Subcellular compartment assignments of proteins in untreated mouse RAW 264.7 macrophages (rows 1–267 of 801)

Unstimulated RAW 264.7 mouse macrophage-like cells were separated into subcellular fractions by differential centrifugation. Proteins in each fraction were identified by mass spectrometry. Each protein was assigned to a compartment by comparing its distribution across the fractions with sets of known organelle markers.

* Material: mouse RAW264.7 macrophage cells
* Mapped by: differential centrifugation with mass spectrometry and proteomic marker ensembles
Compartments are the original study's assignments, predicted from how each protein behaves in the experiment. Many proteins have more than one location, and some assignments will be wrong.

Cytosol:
symbol,protein,note
Aars1,"Alanine--tRNA ligase, cytoplasmic",
Abr,Active breakpoint cluster region-related protein,annotated in UniProt as cell projection and dendritic spine
Acly,ATP-citrate synthase,
Acot7,Cytosolic acyl coenzyme A thioester hydrolase,
Actb,"Actin, cytoplasmic 1",
Actn1,Alpha-actinin-1,
Actn4,Alpha-actinin-4,
Actr1a,Alpha-centractin,
Actr1b,Beta-centractin,
Adh5,Alcohol dehydrogenase class-3,
Adss1,Adenylosuccinate synthetase isozyme 1,
Ahcy,Adenosylhomocysteinase,
Ahsa1,Activator of 90 kDa heat shock protein ATPase homolog 1,
Aimp1,Aminoacyl tRNA synthase complex-interacting multifunctional protein 1,
Aimp2,Aminoacyl tRNA synthase complex-interacting multifunctional protein 2,
Akr1a1,Aldo-keto reductase family 1 member A1,
Akr1b1,Aldo-keto reductase family 1 member B1,
Aldh9a1,4-trimethylaminobutyraldehyde dehydrogenase,
Aldoa,Fructose-bisphosphate aldolase A,
Aldoc,Fructose-bisphosphate aldolase C,
Anp32b,Acidic leucine-rich nuclear phosphoprotein 32 family member B,annotated in UniProt as nucleus
Anp32e,Acidic leucine-rich nuclear phosphoprotein 32 family member E,
Anxa1,Annexin A1,
Anxa4,Annexin A4,annotated in UniProt as zymogen granule membrane
Anxa5,Annexin A5,
Anxa6,Annexin A6,
Ap3d1,AP-3 complex subunit delta-1,
Apobr,Apolipoprotein B receptor,annotated in UniProt as cell membrane
Aprt,Adenine phosphoribosyltransferase,
Arf1,ADP-ribosylation factor 1,annotated in UniProt as Golgi and synapse
Arhgap45,Rho GTPase-activating protein 45,
Arhgdia,Rho GDP-dissociation inhibitor 1,
Arhgdib,Rho GDP-dissociation inhibitor 2,
Arpc5,Actin-related protein 2/3 complex subunit 5,
Arrb2,Beta-arrestin-2,
Asns,Asparagine synthetase [glutamine-hydrolyzing],
Atic,Bifunctional purine biosynthesis protein ATIC,
Atp6v1c1,V-type proton ATPase subunit C 1,
Bag2,BAG family molecular chaperone regulator 2,
Bax,Apoptosis regulator BAX,
Btf3,Transcription factor BTF3,
Bzw2,eIF5-mimic protein 1,
Cacybp,Calcyclin-binding protein,
Cap1,Adenylyl cyclase-associated protein 1,annotated in UniProt as cell membrane
Capg,Macrophage-capping protein,
Capn2,Calpain-2 catalytic subunit,
Capza2,F-actin-capping protein subunit alpha-2,
Capzb,F-actin-capping protein subunit beta,
Cars1,"Cysteine--tRNA ligase, cytoplasmic",
Cct2,T-complex protein 1 subunit beta,
Cct3,T-complex protein 1 subunit gamma,
Cct4,T-complex protein 1 subunit delta,
Cct5,T-complex protein 1 subunit epsilon,
Cct6a,T-complex protein 1 subunit zeta,
Cct6b,T-complex protein 1 subunit zeta-2,
Cct7,T-complex protein 1 subunit eta,
Cct8,T-complex protein 1 subunit theta,
Cdc42,Cell division control protein 42 homolog,
Ciapin1,Anamorsin,
Ckb,Creatine kinase B-type,
Clic1,Chloride intracellular channel protein 1,
Clic4,Chloride intracellular channel protein 4,
Cltc,Clathrin heavy chain 1,
Cmpk1,UMP-CMP kinase,
Cops4,COP9 signalosome complex subunit 4,
Cops7a,COP9 signalosome complex subunit 7a,
Cotl1,Coactosin-like protein,
Csde1,Cold shock domain-containing protein E1,
Csk,Tyrosine-protein kinase CSK,
Cul1,Cullin-1,
Cyrib,CYFIP-related Rac1 interactor B,annotated in UniProt as membrane and mitochondrion
Dars1,"Aspartate--tRNA ligase, cytoplasmic",
Dbnl,Drebrin-like protein,
Dctn1,Dynactin subunit 1,
Dctn2,Dynactin subunit 2,
Dcun1d1,DCN1-like protein 1,
Ddx19a,ATP-dependent RNA helicase DDX19A,
Dnaja2,DnaJ homolog subfamily A member 2,annotated in UniProt as membrane
Dut,Deoxyuridine 5'-triphosphate nucleotidohydrolase,annotated in UniProt as nucleus
Dync1h1,Cytoplasmic dynein 1 heavy chain 1,
Ecpas,Proteasome adapter and scaffold protein ECM29,
Eea1,Early endosome antigen 1,
Eef1a1,Elongation factor 1-alpha 1,
Eef1b,Elongation factor 1-beta,
Eef1d,Elongation factor 1-delta,annotated in UniProt as nucleus
Eef1g,Elongation factor 1-gamma,
Efhd2,EF hand domain containing 2,
Eif2b5,Translation initiation factor eIF2B subunit epsilon,
Eif3j2,Eukaryotic translation initiation factor 3 subunit J-B,
Eif3m,Eukaryotic translation initiation factor 3 subunit M,
Eif4a1,Eukaryotic initiation factor 4A-I,
Eif4a2,Eukaryotic initiation factor 4A-II,
Eif4b,Eukaryotic translation initiation factor 4B,
Eif4e,Eukaryotic translation initiation factor 4E,
Eif4g1,Eukaryotic translation initiation factor 4 gamma 1,
Eif4g3,Eukaryotic translation initiation factor 4 gamma 3,
Eif4h,Eukaryotic translation initiation factor 4H,
Eif5,Eukaryotic translation initiation factor 5,
Eif5a,Eukaryotic translation initiation factor 5A-1,
Eno1,Alpha-enolase,
Eno3,Beta-enolase,
Fabp5,Fatty acid-binding protein 5,
Fasn,Fatty acid synthase,
Fkbp4,Peptidyl-prolyl cis-trans isomerase FKBP4,
Flna,Filamin-A,
Fnbp1,Formin-binding protein 1,
Ftl1-ps1,"Ferritin light polypeptide 1, pseudogene 1",
Fubp1,Far upstream element-binding protein 1,annotated in UniProt as nucleus
G6pdx,Glucose-6-phosphate 1-dehydrogenase X,
Gars1,Glycine--tRNA ligase,
Gart,Trifunctional purine biosynthetic protein adenosine-3,
Gdi2,Rab GDP dissociation inhibitor beta,
Get3,ATPase GET3,
Glod4,Glyoxalase domain-containing protein 4,annotated in UniProt as mitochondrion
Glrx3,Glutaredoxin-3,
Gpd1l,Glycerol-3-phosphate dehydrogenase 1-like protein,
Gphn,Gephyrin,
Gpi,Glucose-6-phosphate isomerase,
Grb2,Growth factor receptor-bound protein 2,
Gsn,Gelsolin,
Gsr,"Glutathione reductase, mitochondrial",
Hagh,"Hydroxyacylglutathione hydrolase, mitochondrial",
Hars1,"Histidine--tRNA ligase, cytoplasmic",
Hcls1,Hematopoietic lineage cell-specific protein,annotated in UniProt as mitochondrion
Hint1,Adenosine 5'-monophosphoramidase HINT1,
Hnrnpf,Heterogeneous nuclear ribonucleoprotein F,annotated in UniProt as nucleus and nucleoplasm
Hnrnpll,Heterogeneous nuclear ribonucleoprotein L-like,
Hprt1,Hypoxanthine-guanine phosphoribosyltransferase,
Hsp90aa1,Heat shock protein HSP 90-alpha,
Hsp90ab1,Heat shock protein HSP 90-beta,
Hspa4,Heat shock 70 kDa protein 4,
Hspa8,Heat shock cognate 71 kDa protein,
Hspbp1,Hsp70-binding protein 1,
Hsph1,Heat shock protein 105 kDa,
Iars1,"Isoleucine--tRNA ligase, cytoplasmic",
Ifi44,Interferon-induced protein 44,
Ifih1,Interferon-induced helicase C domain-containing protein 1,
Il1rn,Interleukin-1 receptor antagonist protein,
Impdh2,Inosine-5'-monophosphate dehydrogenase 2,
Inppl1,"Phosphatidylinositol 3,4,5-trisphosphate 5-phosphatase 2",
Ipo5,Importin-5,
Ipo7,Importin-7,
Kars1,Lysine--tRNA ligase,
Kctd12,BTB/POZ domain-containing protein KCTD12,annotated in UniProt as presynaptic cell membrane and postsynaptic cell membrane
Khsrp,Far upstream element-binding protein 2,
Kif5b,Kinesin-1 heavy chain,
Kpnb1,Importin subunit beta-1,
Lactb2,Endoribonuclease LACTB2,annotated in UniProt as mitochondrion
Lars1,"Leucine--tRNA ligase, cytoplasmic",
Lasp1,LIM and SH3 domain protein 1,
Lcp1,Plastin-2,
Lcp2,Lymphocyte cytosolic protein 2,
Ldha,L-lactate dehydrogenase A chain,
Lgals1,Galectin-1,
Lpxn,Leupaxin,
Lrrc47,Leucine-rich repeat-containing protein 47,
Lsp1,Lymphocyte-specific protein 1,annotated in UniProt as cell membrane
Map2k1,Dual specificity mitogen-activated protein kinase kinase 1,
Mars1,"Methionine--tRNA ligase, cytoplasmic",
Mcm5,DNA replication licensing factor MCM5,
Mdh1,"Malate dehydrogenase, cytoplasmic",
Metap2,Methionine aminopeptidase 2,
Mif,Macrophage migration inhibitory factor,
Myl6,Myosin light polypeptide 6,
Naca,Nascent polypeptide-associated complex subunit alpha,
Nans,N-acetylneuraminate-9-phosphate synthase,
Nap1l1,Nucleosome assembly protein 1-like 1,
Nars1,"Asparagine--tRNA ligase, cytoplasmic",
Ncf2,Neutrophil cytosol factor 2,
Ndrg1,Protein NDRG1,
Ndrg2,Protein NDRG2,
Nfkb1,Nuclear factor NF-kappa-B p105 subunit,
Nle1,Notchless protein homolog 1,annotated in UniProt as nucleus and nucleolus
Nme2,Nucleoside diphosphate kinase B,
Osbp,Oxysterol-binding protein 1,
Paics,Bifunctional phosphoribosylaminoimidazole carboxylase/phosphoribosylaminoimidazole succinocarboxamide synthetase,
Park7,Parkinson disease protein 7 homolog,
Pcbp1,Poly(rC)-binding protein 1,
Pcna,Proliferating cell nuclear antigen,annotated in UniProt as nucleus
Pdap1,28 kDa heat- and acid-stable phosphoprotein,
Pdcd6ip,Programmed cell death 6-interacting protein,
Pebp1,Phosphatidylethanolamine-binding protein 1,
Pfkp,"ATP-dependent 6-phosphofructokinase, platelet type",
Pfn1,Profilin-1,
Pgam1,Phosphoglycerate mutase 1,
Pgd,"6-phosphogluconate dehydrogenase, decarboxylating",
Pgk1,Phosphoglycerate kinase 1,
Pgls,6-phosphogluconolactonase,
Phgdh,D-3-phosphoglycerate dehydrogenase,
Pkm,Pyruvate kinase PKM,
Pla2g4a,Cytosolic phospholipase A2,
Plcg2,"1-phosphatidylinositol 4,5-bisphosphate phosphodiesterase gamma-2",annotated in UniProt as membrane raft
Plek,Pleckstrin,
Pls3,Plastin-3,
Pnp,Purine nucleoside phosphorylase,
Ppia,Peptidyl-prolyl cis-trans isomerase A,
Ppid,Peptidyl-prolyl cis-trans isomerase D,
Ppp2ca,Serine/threonine-protein phosphatase 2A catalytic subunit alpha isoform,
Ppp2r1a,Serine/threonine-protein phosphatase 2A 65 kDa regulatory subunit A alpha isoform,
Prdx1,Peroxiredoxin-1,
Prdx2,Peroxiredoxin-2,
Prdx6,Peroxiredoxin-6,
Prkacb,cAMP-dependent protein kinase catalytic subunit beta,
Prmt1,Protein arginine N-methyltransferase 1,
Prrc2a,Protein PRRC2A,
Psat1,Phosphoserine aminotransferase,
Psma1,Proteasome subunit alpha type-1,
Psma2,Proteasome subunit alpha type-2,
Psma3,Proteasome subunit alpha type-3,
Psma4,Proteasome subunit alpha type-4,
Psma6,Proteasome subunit alpha type-6,
Psma7,Proteasome subunit alpha type-7,
Psmb1,Proteasome subunit beta type-1,
Psmb2,Proteasome subunit beta type-2,
Psmb3,Proteasome subunit beta type-3,
Psmb4,Proteasome subunit beta type-4,
Psmb5,Proteasome subunit beta type-5,
Psmb6,Proteasome subunit beta type-6,
Psmb7,Proteasome subunit beta type-7,
Psmb8,Proteasome subunit beta type-8,
Psmc1,26S proteasome regulatory subunit 4,
Psmc2,26S proteasome regulatory subunit 7,
Psmc5,26S proteasome regulatory subunit 8,
Psmc6,26S proteasome regulatory subunit 10B,
Psmd1,26S proteasome non-ATPase regulatory subunit 1,
Psmd11,26S proteasome non-ATPase regulatory subunit 11,
Psmd13,26S proteasome non-ATPase regulatory subunit 13,
Psmd14,26S proteasome non-ATPase regulatory subunit 14,
Psmd2,26S proteasome non-ATPase regulatory subunit 2,
Psmd3,26S proteasome non-ATPase regulatory subunit 3,
Psmd6,26S proteasome non-ATPase regulatory subunit 6,
Psmd7,26S proteasome non-ATPase regulatory subunit 7,
Psmd8,26S proteasome non-ATPase regulatory subunit 8,
Psme2,Proteasome activator complex subunit 2,
Ptk2b,Protein-tyrosine kinase 2-beta,
Ptma,Prothymosin alpha,annotated in UniProt as nucleus
Ptms,Parathymosin,
Pura,Transcriptional activator protein Pur-alpha,annotated in UniProt as nucleus
Qars1,Glutamine--tRNA ligase,
Ran,GTP-binding nuclear protein Ran,
Rars1,"Arginine--tRNA ligase, cytoplasmic",
Rnh1,Ribonuclease inhibitor,
Rock2,Rho-associated protein kinase 2,
Rplp1,Large ribosomal subunit protein P1,
Rps27a,Ubiquitin-ribosomal protein eS31 fusion protein,
S100a10,Protein S100-A10,
S100a11,Protein S100-A11,
S100a4,Protein S100-A4,
Samhd1,Deoxynucleoside triphosphate triphosphohydrolase SAMHD1,annotated in UniProt as nucleus and chromosome
Sars1,"Serine--tRNA ligase, cytoplasmic",
Selenof,Selenoprotein F,annotated in UniProt as endoplasmic reticulum
Serpinb6,Serpin B6,
Set,Protein SET,
Sfn,14-3-3 protein sigma,
Skp1,S-phase kinase-associated protein 1,
Snx9,Sorting nexin-9,
Sod1,Superoxide dismutase [Cu-Zn],
Sptbn1,"Spectrin beta chain, non-erythrocytic 1",
Srm,Spermidine synthase,
Ssb,Lupus La protein homolog,annotated in UniProt as nucleus
St13,Hsc70-interacting protein,
Stap1,Signal-transducing adaptor protein 1,
Stat1,Signal transducer and activator of transcription 1,
Stip1,Stress-induced-phosphoprotein 1,
Strn3,Striatin-3,
Syk,Tyrosine-protein kinase SYK,
Taldo1,Transaldolase,

Cytosolic assignments include metabolic and antioxidant enzymes and proteasome subunits, such as Mdh1, Sod1 and Psmd1. Mitochondrial assignments include matrix and inner-membrane proteins such as Idh3a, Pck2 and Timm44.